**LOC_Os03g05812 – Expressed protein, Oryza sativa**

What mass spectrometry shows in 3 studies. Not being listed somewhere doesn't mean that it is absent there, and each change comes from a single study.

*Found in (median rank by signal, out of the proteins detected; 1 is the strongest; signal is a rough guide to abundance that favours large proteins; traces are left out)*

leaf (Oryza sativa with Magnaporthe oryzae)  rank 1200 of 2300 (1 study)
leaf  rank 2000 of 4500 (2 studies, 1500 to 2600)

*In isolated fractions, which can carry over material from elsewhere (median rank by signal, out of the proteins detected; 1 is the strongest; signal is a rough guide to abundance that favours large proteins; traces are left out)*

leaf sheath, plasma membrane  rank 360 of 1900 (1 study)